# pora (NADPH--cytochrome P450 reductase), Danio rerio [F1Q7F3]

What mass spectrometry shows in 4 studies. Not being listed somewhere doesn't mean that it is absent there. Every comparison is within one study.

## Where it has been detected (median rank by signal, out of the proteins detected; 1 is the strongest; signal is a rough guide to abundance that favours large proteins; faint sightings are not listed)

PAC2 cells  no. 1400 of 6400 (1 study)
ventricle  no. 1800 of 5000 (1 study)
atrium  no. 2000 of 5300 (1 study)
larval trunk  no. 2500 of 5700 (1 study)
larva  no. 3700 of 6000 (1 study)